Iron inhibited ABC transporter 2 (P0705A05.111), Oryza sativa

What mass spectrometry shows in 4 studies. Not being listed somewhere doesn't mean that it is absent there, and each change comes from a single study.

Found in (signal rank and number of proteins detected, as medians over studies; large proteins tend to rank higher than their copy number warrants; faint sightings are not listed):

leaf; no. 2500 of 7800 (3 studies, 2100 to 4500)
seed; no. 2600 of 6000 (1 study)
seedling; no. 2600 of 4200 (1 study)